PHKG2 – Phosphorylase b kinase gamma catalytic chain, liver/testis isoform, Homo sapiens (entries 1 to 158 of 316)

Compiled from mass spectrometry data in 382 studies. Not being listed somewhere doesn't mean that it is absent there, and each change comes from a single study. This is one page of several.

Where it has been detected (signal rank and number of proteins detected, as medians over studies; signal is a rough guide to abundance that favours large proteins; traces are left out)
* 143B cells	#1200 of 4500 (1 study)
* OECM-1 cells	#1500 of 6700 (1 study)
* prostate cancer organoids	#1700 of 7100 (1 study)
* primary hepatocytes	#1500 of 5400 (2 studies, 1400 to 1500)
* hepatocytes	#1200 of 3500 (7 studies, 1100 to 2000)
* MFM223 and MDA-MB-231 cells	#1700 of 6900 (1 study)
* blood	#1300 of 3400 (1 study)
* sperm	#1500 of 4000 (7 studies, 1100 to 2100)
* OV81.2 cells	#2100 of 7200 (1 study)
* liver	#1700 of 4800 (16 studies, middle half 1500 to 1800)
* Flp-In 293 cells	#2200 of 7700 (1 study)
* liver spheroids	#1900 of 5900 (1 study)
* head and neck squamous cell carcinoma tumor	#2500 of 9200 (1 study)
* articular chondrocytes	#2300 of 7200 (1 study)
* hepatocyte spheroids	#1600 of 3400 (2 studies, 1500 to 1800)
* blood neutrophils	#1800 of 4000 (7 studies, 930 to 2100)
* brain organoids (Homo sapiens with Oropouche virus)	#2100 of 5200 (1 study)
* cultured adipocytes	#2400 of 6000 (1 study)
* patient-derived tumoroids	#2600 of 6600 (1 study)
* neutrophils	#1800 of 3200 (3 studies, 1700 to 2000)
* SNU-423 cells	#2600 of 6600 (1 study)
* A431 cells	#2900 of 7900 (1 study)
* OE33 cells	#2400 of 5500 (1 study)
* OPM-2 cells	#3000 of 8100 (1 study)
* endothelial colony forming cells	#3100 of 8300 (1 study)
* 1321N1 cells	#3500 of 11000 (1 study)
* hESC-derived organoids	#2900 of 7200 (1 study)
* U251 cells	#2800 of 6600 (2 studies, 2000 to 3600)
* adrenal gland	#2800 of 6900 (2 studies, 2400 to 3300)
* placenta barrier model	#2900 of 7000 (1 study)
* jejunal enteroids	#2800 of 6700 (1 study)
* NCI-H1975 cells	#3100 of 7900 (1 study)
* HL-60 cells	#2500 of 5400 (3 studies, 2400 to 3700)
* kidney tubules	#2500 of 5000 (1 study)
* BT-474 cells	#3200 of 8000 (2 studies, 3000 to 3400)
* A-498 cells	#3100 of 7400 (1 study)
* SUM159PT cells	#2900 of 6400 (1 study)
* SK-MEL-147 cells	#3200 of 8000 (1 study)
* Panc 10.05 cells	#2700 of 5500 (1 study)
* stem cell-derived cardiomyocyte aggregates	#2300 of 4000 (1 study)
* vertebra bone marrow	#2700 of 5400 (1 study)
* MDA-MB-415 cells	#2400 of 4000 (1 study)
* Hs 578T cells	#2800 of 5500 (1 study)
* osteosarcoma cells	#3200 of 7100 (1 study)
* HEK293 cells	#3200 of 7200 (25 studies, middle half 2900 to 3800)
* pelvis bone marrow	#2800 of 5500 (1 study)
* HEK293 Flp-In cells	#3500 of 8400 (1 study)
* Flp-In T-REx 293 cells	#3500 of 8300 (1 study)
* lentoid bodies	#3600 of 8700 (1 study)
* jejunal mucosa	#3100 of 6400 (1 study)
* low-density neutrophils	#2200 of 3100 (1 study)
* LNCaP cells	#3100 of 6400 (4 studies, 2500 to 3500)
* Jurkat cells	#3400 of 7500 (9 studies, middle half 2800 to 3900)
* U1 cells (Homo sapiens with Human immunodeficiency virus 1)	#3100 of 6400 (1 study)
* breast tumor	#2700 of 4900 (3 studies, 2700 to 4600)
* jejunal enterocytes	#3100 of 6200 (1 study)
* RC-K8 cells	#3500 of 7800 (1 study)
* KM12C cells	#3200 of 6800 (1 study)
* IMR-90 cells	#3400 of 7500 (1 study)
* giant cell tumor of bone cells	#3400 of 7000 (1 study)
* skin tumor	#3200 of 6500 (1 study)
* SK-MEL-28 cells	#4200 of 11000 (1 study)
* Hep3B2.1-7 cells	#3300 of 6600 (1 study)
* anterior lens capsule	#3000 of 5500 (1 study)
* colorectal cancer organoids	#3200 of 6400 (1 study)
* HEK293T cells	#3400 of 7100 (20 studies, middle half 2900 to 4100)
* MUTZ-3 cells	#2600 of 4200 (1 study)
* subcutaneous adipose tissue	#2600 of 3900 (1 study)
* NCI-H2030 cells	#3600 of 7900 (1 study)
* MCF7 and T47D cells	#3500 of 7400 (1 study)
* mobilized peripheral blood CD34+ cells	#3800 of 8300 (1 study)
* RCC4 cells	#3300 of 6300 (1 study)
* bone marrow mesenchymal stem cells	#3100 of 5500 (2 studies, 2500 to 3700)
* TEX cells	#3400 of 6800 (1 study)
* cultured cancer cells	#3800 of 8300 (1 study)
* NCI-H1568 cells	#3600 of 7200 (1 study)
* iPSC-derived astrocytes (Homo sapiens with JC polyomavirus)	#3700 of 7600 (1 study)
* BT-20 cells	#3800 of 8100 (1 study)
* pancreas	#3300 of 6200 (1 study)
* colon organoids	#3700 of 7500 (1 study)
* renal proximal tubular epithelial cells (Homo sapiens with BK polyomavirus)	#3700 of 7500 (1 study)
* kidney	#3400 of 6400 (1 study)
* KM12SM cells	#3500 of 6700 (1 study)
* HMy2.C1R cells	#3800 of 7700 (1 study)
* left ventricle	#3600 of 6700 (2 studies, 3400 to 3700)
* HaCaT cells	#4100 of 9000 (2 studies, 4000 to 4200)
* BLM cells	#3800 of 7700 (1 study)
* leukemic stem/progenitor cells	#3900 of 7800 (1 study)
* HEK293T cells (Homo sapiens with Severe acute respiratory syndrome coronavirus 2)	#3200 of 5200 (1 study)
* T47D cells	#3600 of 6900 (1 study)
* ML-2 cells	#3300 of 5800 (1 study)
* colon goblet cells	#3600 of 6800 (1 study)
* trophectoderm-like cells	#4100 of 8600 (1 study)
* PSN1 cells	#4100 of 8900 (1 study)
* renal proximal tubular epithelial cells	#3800 of 7500 (1 study)
* U937 cells	#3300 of 5700 (2 studies, 3200 to 3400)
* MM.1S cells	#3400 of 5900 (7 studies, 2400 to 4600)
* HepG2 cells	#3900 of 7800 (12 studies, middle half 2800 to 4100)
* H441 cells	#3900 of 7700 (2 studies, 3700 to 4000)
* pelvis	#3300 of 5400 (1 study)
* glioma stem cells	#4100 of 8500 (2 studies, 3900 to 4300)
* JeKo-1 cells	#3300 of 5500 (1 study)
* TT cells	#4000 of 8100 (1 study)
* granulosa cells	#3400 of 5700 (1 study)
* memory T cells	#3300 of 5500 (1 study)
* MDA-MB-468 cells	#4700 of 11000 (1 study)
* ovarian tumor	#4300 of 8900 (1 study)
* HFFF2 cells	#3700 of 6700 (1 study)
* NB1 cells	#4100 of 8300 (2 studies, 3700 to 4600)
* vertebra	#3400 of 5700 (1 study)
* interventricular septum	#3300 of 5400 (1 study)
* Huh7 cells (Homo sapiens with MERS coronavirus)	#3800 of 6900 (1 study)
* THP-1 cells	#3000 of 4400 (3 studies, 2500 to 3500)
* KM12L4a cells	#3400 of 5600 (1 study)
* dermal fibroblasts	#3900 of 7100 (2 studies, 3700 to 4000)
* monocyte-derived macrophages	#3400 of 5700 (1 study)
* Calu-3 cells (Homo sapiens with Severe acute respiratory syndrome coronavirus 2)	#3900 of 7400 (3 studies, 3900 to 4600)
* peripheral blood mononuclear cells	#3600 of 6300 (3 studies, 3500 to 3900)
* midbrain organoids	#3600 of 6300 (1 study)
* RKO cells	#3900 of 7100 (4 studies, 3200 to 4800)
* LPS141 cells	#4200 of 8200 (1 study)
* cerebral organoids	#4000 of 7700 (2 studies, 3300 to 4800)
* kidney tubular epithelial cells	#4500 of 9200 (1 study)
* HFFF2 cells (Homo sapiens with Human betaherpesvirus 5)	#3800 of 6800 (1 study)
* organotypic epidermis	#3800 of 6700 (1 study)
* HT-29 cells	#4400 of 9100 (3 studies, 3600 to 5100)
* SW620 cells	#4000 of 7300 (2 studies, 3200 to 4800)
* melanoma	#4000 of 7400 (2 studies, 3800 to 4200)
* enteroids	#3700 of 6300 (1 study)
* LX-2 cells	#4000 of 7300 (2 studies, 3500 to 4600)
* SET-2 cells	#3600 of 5900 (1 study)
* HAP1 cells	#4000 of 7100 (9 studies, middle half 3000 to 4700)
* QBI-293 cells	#3900 of 7000 (1 study)
* T-REx-293 cells	#4000 of 7100 (2 studies, 3400 to 4600)
* skin organoid epidermis	#4000 of 7100 (1 study)
* HCCLM3 cells	#3600 of 5800 (1 study)
* SW1463 cells	#4400 of 8600 (1 study)
* SKM-1 cells	#3700 of 6000 (1 study)
* substantia nigra	#3500 of 5200 (1 study)
* lymphoma cell lines	#4600 of 9100 (1 study)
* K562 cells	#4000 of 6900 (14 studies, middle half 3400 to 4400)
* NCI-H660 cells	#4700 of 9500 (1 study)
* iPSC-derived macrophages	#4600 of 9100 (1 study)
* Huh7 cells	#4400 of 8200 (5 studies, 4000 to 5100)
* urothelial cells (Homo sapiens with BK polyomavirus)	#4200 of 7500 (1 study)
* microglia	#4100 of 7200 (1 study)
* urothelial cells	#4200 of 7500 (1 study)
* lung	#4800 of 9800 (2 studies, 3800 to 5800)
* MOLM-13 cells	#3700 of 5800 (3 studies, 2300 to 3800)
* 22Rv1 cells	#3900 of 6300 (2 studies, 3600 to 4100)
* LM3 cells	#3500 of 5300 (1 study)
* CD8+ CAR-T cells	#3900 of 6400 (1 study)
* naive T cells	#3600 of 5400 (1 study)
* U-87 MG cells	#4200 of 7400 (1 study)
* osteoblasts	#4100 of 7100 (1 study)
* prostate cancer cells	#4800 of 9600 (1 study)
* embryoid bodies	#4800 of 9500 (1 study)
* kidney tubulointerstitium	#4100 of 6800 (1 study)